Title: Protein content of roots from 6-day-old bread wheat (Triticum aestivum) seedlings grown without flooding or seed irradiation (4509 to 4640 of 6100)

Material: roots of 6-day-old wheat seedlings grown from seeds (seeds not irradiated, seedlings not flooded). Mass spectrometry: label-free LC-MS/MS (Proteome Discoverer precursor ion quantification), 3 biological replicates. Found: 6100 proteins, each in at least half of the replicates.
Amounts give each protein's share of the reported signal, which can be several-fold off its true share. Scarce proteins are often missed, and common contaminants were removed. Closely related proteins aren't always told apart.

{"rank": 4509, "gene": "A0A3B6A2C1", "protein": "Uncharacterized protein", "abundance (ppm)": 7.1, "found in": "3/3"}
{"rank": 4510, "gene": "LOC123091265", "protein": "Alkaline/neutral invertase", "abundance (ppm)": 7.1, "found in": "3/3"}
{"rank": 4511, "gene": "LOC123182894", "protein": "Splicing factor subunit", "abundance (ppm)": 7.1, "found in": "3/3"}
{"rank": 4512, "gene": "CAMPLR22A2D_LOCUS2851", "protein": "Genome assembly, chromosome: II", "abundance (ppm)": 7, "found in": "3/3"}
{"rank": 4513, "gene": "LOC123095724", "protein": "Glycine-rich protein", "abundance (ppm)": 7, "found in": "3/3"}
{"rank": 4514, "gene": "LOC123181923", "protein": "Patatin", "abundance (ppm)": 7, "found in": "3/3"}
{"rank": 4515, "gene": "SST-A2a", "protein": "Sucrose:sucrose-1-fructosyltransferase", "abundance (ppm)": 7, "found in": "3/3"}
{"rank": 4516, "gene": "LOC123070305", "protein": "Protein VACUOLELESS1", "abundance (ppm)": 7, "found in": "3/3"}
{"rank": 4517, "gene": "LOC123132090", "protein": "Synaptotagmin-5", "abundance (ppm)": 7, "found in": "3/3"}
{"rank": 4518, "gene": "LOC123047537", "protein": "Prenylcys_lyase domain-containing protein", "abundance (ppm)": 7, "found in": "3/3"}
{"rank": 4519, "gene": "LOC123111960", "protein": "Uncharacterized protein", "abundance (ppm)": 7, "found in": "3/3"}
{"rank": 4520, "gene": "LOC123181755", "protein": "DNA primase", "abundance (ppm)": 7, "found in": "3/3"}
{"rank": 4521, "gene": "LOC123097449", "protein": "SAP domain-containing protein", "abundance (ppm)": 7, "found in": "3/3"}
{"rank": 4522, "gene": "CAMPLR22A2D_LOCUS2702", "protein": "tRNA (adenine(58)-N(1))-methyltransferase", "abundance (ppm)": 7, "found in": "3/3"}
{"rank": 4523, "gene": "LOC123143701", "protein": "Cell wall hydroxyproline-rich glycoprotein", "abundance (ppm)": 7, "found in": "3/3"}
{"rank": 4524, "gene": "TRAES_3BF068700080CFD_c1", "protein": "M20_dimer domain-containing protein", "abundance (ppm)": 7, "found in": "3/3"}
{"rank": 4525, "gene": "LOC123069556", "protein": "CTLH domain-containing protein", "abundance (ppm)": 7, "found in": "3/3"}
{"rank": 4526, "gene": "A0A6G8MYT7", "protein": "RING-type E3 ubiquitin transferase", "abundance (ppm)": 7, "found in": "3/3"}
{"rank": 4527, "gene": "TRAES_3BF007400110CFD_c1", "protein": "Uncharacterized protein", "abundance (ppm)": 7, "found in": "3/3"}
{"rank": 4528, "gene": "LOC123119705", "protein": "Uncharacterized protein", "abundance (ppm)": 7, "found in": "3/3"}
{"rank": 4529, "gene": "A0A3B6LW48", "protein": "DUF1618 domain-containing protein", "abundance (ppm)": 7, "found in": "3/3"}
{"rank": 4530, "gene": "LOC123181072", "protein": "Exportin-4", "abundance (ppm)": 7, "found in": "3/3"}
{"rank": 4531, "gene": "LOC123167533", "protein": "USP domain-containing protein", "abundance (ppm)": 7, "found in": "3/3"}
{"rank": 4532, "gene": "LOC123068245", "protein": "ABC transporter domain-containing protein", "abundance (ppm)": 7, "found in": "3/3"}
{"rank": 4533, "gene": "LOC123044146", "protein": "AAI domain-containing protein", "abundance (ppm)": 7, "found in": "3/3"}
{"rank": 4534, "gene": "GCP2", "protein": "Probable tRNA N6-adenosine threonylcarbamoyltransferase", "abundance (ppm)": 7, "found in": "3/3"}
{"rank": 4535, "gene": "LOC123185184", "protein": "Methionine S-methyltransferase", "abundance (ppm)": 7, "found in": "3/3"}
{"rank": 4536, "gene": "LOC123044878", "protein": "Glycine-rich RNA-binding protein", "abundance (ppm)": 7, "found in": "3/3"}
{"rank": 4537, "gene": "LOC123167115", "protein": "Hexosyltransferase", "abundance (ppm)": 6.9, "found in": "3/3"}
{"rank": 4538, "gene": "LOC123092445", "protein": "Pyruvate decarboxylase", "abundance (ppm)": 6.9, "found in": "3/3"}
{"rank": 4539, "gene": "LOC123137541", "protein": "Uncharacterized protein", "abundance (ppm)": 6.9, "found in": "3/3"}
{"rank": 4540, "gene": "LOC123095995", "protein": "Uncharacterized protein", "abundance (ppm)": 6.9, "found in": "3/3"}
{"rank": 4541, "gene": "CAMPLR22A2D_LOCUS1419", "protein": "Genome assembly, chromosome: II", "abundance (ppm)": 6.9, "found in": "3/3"}
{"rank": 4542, "gene": "LOC123097981", "protein": "Matrin-type domain-containing protein", "abundance (ppm)": 6.9, "found in": "3/3"}
{"rank": 4543, "gene": "LOC123112766", "protein": "UBX domain-containing protein", "abundance (ppm)": 6.9, "found in": "3/3"}
{"rank": 4544, "gene": "CAMPLR22A2D_LOCUS1121", "protein": "Mevalonate kinase", "abundance (ppm)": 6.9, "found in": "3/3"}
{"rank": 4545, "gene": "A0A3B6A2S9", "protein": "RNA helicase", "abundance (ppm)": 6.9, "found in": "3/3"}
{"rank": 4546, "gene": "LOC101290617", "protein": "", "abundance (ppm)": 6.9, "found in": "3/3"}
{"rank": 4547, "gene": "CAMPLR22A2D_LOCUS4504", "protein": "Alpha-1,3/1,6-mannosyltransferase ALG2", "abundance (ppm)": 6.9, "found in": "3/3"}
{"rank": 4548, "gene": "LOC123170542", "protein": "Fe2OG dioxygenase domain-containing protein", "abundance (ppm)": 6.9, "found in": "3/3"}
{"rank": 4549, "gene": "LOC123096840", "protein": "Fn3_like domain-containing protein", "abundance (ppm)": 6.9, "found in": "3/3"}
{"rank": 4550, "gene": "LOC123162930", "protein": "Protein MEMO1", "abundance (ppm)": 6.9, "found in": "3/3"}
{"rank": 4551, "gene": "LOC123046936", "protein": "Uncharacterized protein", "abundance (ppm)": 6.9, "found in": "3/3"}
{"rank": 4552, "gene": "LOC123145221", "protein": "Usp domain-containing protein", "abundance (ppm)": 6.9, "found in": "3/3"}
{"rank": 4553, "gene": "LOC123111264", "protein": "Protein kinase domain-containing protein", "abundance (ppm)": 6.9, "found in": "3/3"}
{"rank": 4554, "gene": "LOC543321", "protein": "Germin-like protein", "abundance (ppm)": 6.9, "found in": "3/3"}
{"rank": 4555, "gene": "LOC123081002", "protein": "Uncharacterized protein", "abundance (ppm)": 6.9, "found in": "3/3"}
{"rank": 4556, "gene": "LOC123189607", "protein": "Protoporphyrinogen oxidase", "abundance (ppm)": 6.8, "found in": "3/3"}
{"rank": 4557, "gene": "LOC123052446", "protein": "Usp domain-containing protein", "abundance (ppm)": 6.8, "found in": "3/3"}
{"rank": 4558, "gene": "LOC123078948", "protein": "Protein-lysine N-methyltransferase", "abundance (ppm)": 6.8, "found in": "3/3"}
{"rank": 4559, "gene": "LOC123143483", "protein": "L-gulonolactone oxidase", "abundance (ppm)": 6.8, "found in": "3/3"}
{"rank": 4560, "gene": "LOC123044044", "protein": "Dipeptidylpeptidase IV N-terminal domain-containing protein", "abundance (ppm)": 6.8, "found in": "3/3"}
{"rank": 4561, "gene": "LOC123160563", "protein": "Mitochondrial glycoprotein", "abundance (ppm)": 6.8, "found in": "3/3"}
{"rank": 4562, "gene": "LOC123155666", "protein": "RRM domain-containing protein", "abundance (ppm)": 6.8, "found in": "3/3"}
{"rank": 4563, "gene": "LOC123181918", "protein": "CNNM transmembrane domain-containing protein", "abundance (ppm)": 6.8, "found in": "3/3"}
{"rank": 4564, "gene": "LOC123045297", "protein": "Branchpoint-bridging protein", "abundance (ppm)": 6.8, "found in": "3/3"}
{"rank": 4565, "gene": "CAMPLR22A2D_LOCUS5627", "protein": "Genome assembly, chromosome: II", "abundance (ppm)": 6.8, "found in": "3/3"}
{"rank": 4566, "gene": "LOC123043742", "protein": "THUMP domain-containing protein", "abundance (ppm)": 6.8, "found in": "3/3"}
{"rank": 4567, "gene": "LOC123167550", "protein": "Uncharacterized protein", "abundance (ppm)": 6.8, "found in": "3/3"}
{"rank": 4568, "gene": "LOC123183303", "protein": "WD_REPEATS_REGION domain-containing protein", "abundance (ppm)": 6.8, "found in": "3/3"}
{"rank": 4569, "gene": "LOC123103660", "protein": "PCI domain-containing protein", "abundance (ppm)": 6.8, "found in": "3/3"}
{"rank": 4570, "gene": "A0A3B6MZ15", "protein": "non-specific serine/threonine protein kinase", "abundance (ppm)": 6.7, "found in": "3/3"}
{"rank": 4571, "gene": "A0A3B6RP11", "protein": "S5 DRBM domain-containing protein", "abundance (ppm)": 6.7, "found in": "3/3"}
{"rank": 4572, "gene": "LOC123092057", "protein": "CHZ domain-containing protein", "abundance (ppm)": 6.7, "found in": "3/3"}
{"rank": 4573, "gene": "LOC123066662", "protein": "1,2-dihydroxy-3-keto-5-methylthiopentene dioxygenase", "abundance (ppm)": 6.7, "found in": "3/3"}
{"rank": 4574, "gene": "LOC123105439", "protein": "H15 domain-containing protein", "abundance (ppm)": 6.7, "found in": "3/3"}
{"rank": 4575, "gene": "TRAES_3BF275200040CFD_c1", "protein": "AB hydrolase-1 domain-containing protein", "abundance (ppm)": 6.7, "found in": "3/3"}
{"rank": 4576, "gene": "A0A3B6QEM9", "protein": "Thaumatin-like protein", "abundance (ppm)": 6.7, "found in": "3/3"}
{"rank": 4577, "gene": "LOC123138444", "protein": "DUF455 domain-containing protein", "abundance (ppm)": 6.7, "found in": "3/3"}
{"rank": 4578, "gene": "LOC123132625", "protein": "Hypothetical HPS-like protein", "abundance (ppm)": 6.7, "found in": "3/3"}
{"rank": 4579, "gene": "xi-IIA", "protein": "Xylanase inhibitor", "abundance (ppm)": 6.7, "found in": "3/3"}
{"rank": 4580, "gene": "LOC123054794", "protein": "DUF4005 domain-containing protein", "abundance (ppm)": 6.7, "found in": "3/3"}
{"rank": 4581, "gene": "LOC123149765", "protein": "AAA domain-containing protein", "abundance (ppm)": 6.7, "found in": "3/3"}
{"rank": 4582, "gene": "LOC123131547", "protein": "Aa_trans domain-containing protein", "abundance (ppm)": 6.7, "found in": "3/3"}
{"rank": 4583, "gene": "LOC123138393", "protein": "Glucan endo-1,3-beta-D-glucosidase", "abundance (ppm)": 6.7, "found in": "3/3"}
{"rank": 4584, "gene": "LOC123079604", "protein": "Cysteine proteinase", "abundance (ppm)": 6.7, "found in": "3/3"}
{"rank": 4585, "gene": "LOC123155717", "protein": "EF-hand domain-containing protein", "abundance (ppm)": 6.6, "found in": "3/3"}
{"rank": 4586, "gene": "LOC123062981", "protein": "GPI transamidase component PIG-S", "abundance (ppm)": 6.6, "found in": "3/3"}
{"rank": 4587, "gene": "LOC123158932", "protein": "Acyl-coenzyme A oxidase", "abundance (ppm)": 6.6, "found in": "3/3"}
{"rank": 4588, "gene": "LOC123137359", "protein": "Uncharacterized protein", "abundance (ppm)": 6.6, "found in": "3/3"}
{"rank": 4589, "gene": "LOC123045539", "protein": "Uncharacterized protein", "abundance (ppm)": 6.6, "found in": "3/3"}
{"rank": 4590, "gene": "LOC123128797", "protein": "Neurochondrin", "abundance (ppm)": 6.6, "found in": "3/3"}
{"rank": 4591, "gene": "LOC101290621", "protein": "SAP domain-containing protein", "abundance (ppm)": 6.6, "found in": "3/3"}
{"rank": 4592, "gene": "LOC123165296", "protein": "RING-type domain-containing protein", "abundance (ppm)": 6.6, "found in": "3/3"}
{"rank": 4593, "gene": "LOC123112270", "protein": "Aamy domain-containing protein", "abundance (ppm)": 6.6, "found in": "3/3"}
{"rank": 4594, "gene": "LOC123046536", "protein": "Glucose-6-phosphate 1-epimerase", "abundance (ppm)": 6.6, "found in": "3/3"}
{"rank": 4595, "gene": "LOC123092865", "protein": "Coatomer subunit gamma", "abundance (ppm)": 6.6, "found in": "3/3"}
{"rank": 4596, "gene": "LOC123105715", "protein": "WD_REPEATS_REGION domain-containing protein", "abundance (ppm)": 6.6, "found in": "3/3"}
{"rank": 4597, "gene": "B2CGM6", "protein": "Triticin", "abundance (ppm)": 6.6, "found in": "3/3"}
{"rank": 4598, "gene": "LOC123187318", "protein": "Elongation factor 1-alpha", "abundance (ppm)": 6.6, "found in": "2/3"}
{"rank": 4599, "gene": "LOC123087321", "protein": "WD_REPEATS_REGION domain-containing protein", "abundance (ppm)": 6.6, "found in": "3/3"}
{"rank": 4600, "gene": "A0A3B6C777", "protein": "Serine decarboxylase", "abundance (ppm)": 6.6, "found in": "3/3"}
{"rank": 4601, "gene": "A0A3B5ZQT0", "protein": "Mannan endo-1,4-beta-mannosidase", "abundance (ppm)": 6.6, "found in": "3/3"}
{"rank": 4602, "gene": "LOC123164744", "protein": "LIM zinc-binding domain-containing protein", "abundance (ppm)": 6.6, "found in": "3/3"}
{"rank": 4603, "gene": "LOC123127620", "protein": "AIG1-type G domain-containing protein", "abundance (ppm)": 6.5, "found in": "3/3"}
{"rank": 4604, "gene": "TEF1", "protein": "Elongation factor 1-alpha", "abundance (ppm)": 6.5, "found in": "3/3"}
{"rank": 4605, "gene": "LOC123071246", "protein": "H15 domain-containing protein", "abundance (ppm)": 6.5, "found in": "3/3"}
{"rank": 4606, "gene": "LOC123099156", "protein": "Sphingomyelin phosphodiesterase 4", "abundance (ppm)": 6.5, "found in": "3/3"}
{"rank": 4607, "gene": "LOC123149430", "protein": "GDP-L-fucose synthase", "abundance (ppm)": 6.5, "found in": "3/3"}
{"rank": 4608, "gene": "LOC123048534", "protein": "L-lactate dehydrogenase", "abundance (ppm)": 6.5, "found in": "3/3"}
{"rank": 4609, "gene": "LOC123187503", "protein": "Ribosomal protein L19", "abundance (ppm)": 6.5, "found in": "3/3"}
{"rank": 4610, "gene": "LOC123165509", "protein": "Transmembrane protein 245", "abundance (ppm)": 6.5, "found in": "3/3"}
{"rank": 4611, "gene": "LOC123144490", "protein": "SNARE-interacting protein KEULE", "abundance (ppm)": 6.5, "found in": "3/3"}
{"rank": 4612, "gene": "LOC123154677", "protein": "AAI domain-containing protein", "abundance (ppm)": 6.5, "found in": "3/3"}
{"rank": 4613, "gene": "LOC123078071", "protein": "MoCF_biosynth domain-containing protein", "abundance (ppm)": 6.5, "found in": "3/3"}
{"rank": 4614, "gene": "LOC123168062", "protein": "Glutathione S-transferase", "abundance (ppm)": 6.4, "found in": "3/3"}
{"rank": 4615, "gene": "LOC123162645", "protein": "DEP domain-containing protein", "abundance (ppm)": 6.4, "found in": "3/3"}
{"rank": 4616, "gene": "A0A3B6RSD0", "protein": "WD_REPEATS_REGION domain-containing protein", "abundance (ppm)": 6.4, "found in": "3/3"}
{"rank": 4617, "gene": "LOC123060310", "protein": "DLH domain-containing protein", "abundance (ppm)": 6.4, "found in": "3/3"}
{"rank": 4618, "gene": "LOC123164225", "protein": "RRM domain-containing protein", "abundance (ppm)": 6.4, "found in": "3/3"}
{"rank": 4619, "gene": "LOC123106411", "protein": "Uncharacterized protein", "abundance (ppm)": 6.4, "found in": "3/3"}
{"rank": 4620, "gene": "LOC100682440", "protein": "Exostosin GT47 domain-containing protein", "abundance (ppm)": 6.4, "found in": "3/3"}
{"rank": 4621, "gene": "LOC123085072", "protein": "RNA helicase", "abundance (ppm)": 6.4, "found in": "3/3"}
{"rank": 4622, "gene": "LOC123119905", "protein": "Eukaryotic translation initiation factor 5A", "abundance (ppm)": 6.4, "found in": "3/3"}
{"rank": 4623, "gene": "LOC123123587", "protein": "AB hydrolase-1 domain-containing protein", "abundance (ppm)": 6.4, "found in": "3/3"}
{"rank": 4624, "gene": "LOC123161780", "protein": "Gnk2-homologous domain-containing protein", "abundance (ppm)": 6.4, "found in": "2/3"}
{"rank": 4625, "gene": "A0A3B5YZC8", "protein": "CRAL-TRIO domain-containing protein", "abundance (ppm)": 6.4, "found in": "3/3"}
{"rank": 4626, "gene": "A0A3B6RHZ8", "protein": "UVR domain-containing protein", "abundance (ppm)": 6.4, "found in": "3/3"}
{"rank": 4627, "gene": "LOC123190554", "protein": "Thioredoxin domain-containing protein", "abundance (ppm)": 6.4, "found in": "3/3"}
{"rank": 4628, "gene": "LOC123169073", "protein": "Peptidase A1 domain-containing protein", "abundance (ppm)": 6.4, "found in": "3/3"}
{"rank": 4629, "gene": "LOC123172496", "protein": "1-deoxy-D-xylulose-5-phosphate reductoisomerase", "abundance (ppm)": 6.4, "found in": "3/3"}
{"rank": 4630, "gene": "LOC123143372", "protein": "Eukaryotic translation initiation factor 3 subunit J", "abundance (ppm)": 6.4, "found in": "3/3"}
{"rank": 4631, "gene": "LOC123086990", "protein": "Uncharacterized protein", "abundance (ppm)": 6.3, "found in": "3/3"}
{"rank": 4632, "gene": "LOC123093020", "protein": "Fn3_like domain-containing protein", "abundance (ppm)": 6.3, "found in": "3/3"}
{"rank": 4633, "gene": "LOC123132005", "protein": "Chitinase", "abundance (ppm)": 6.3, "found in": "3/3"}
{"rank": 4634, "gene": "LOC123045694", "protein": "UBX domain-containing protein", "abundance (ppm)": 6.3, "found in": "3/3"}
{"rank": 4635, "gene": "LOC123149543", "protein": "Cysteine dioxygenase", "abundance (ppm)": 6.3, "found in": "3/3"}
{"rank": 4636, "gene": "TAA_ctg0091b.00180.1", "protein": "Retinal dehydrogenase, putative, expressed", "abundance (ppm)": 6.3, "found in": "3/3"}
{"rank": 4637, "gene": "LOC606368", "protein": "Delta-1-pyrroline-5-carboxylate synthase", "abundance (ppm)": 6.3, "found in": "3/3"}
{"rank": 4638, "gene": "LOC123181813", "protein": "C2 domain-containing protein", "abundance (ppm)": 6.3, "found in": "3/3"}
{"rank": 4639, "gene": "LOC123167976", "protein": "Uncharacterized protein", "abundance (ppm)": 6.3, "found in": "3/3"}
{"rank": 4640, "gene": "LOC123177095", "protein": "SCP domain-containing protein", "abundance (ppm)": 6.3, "found in": "3/3"}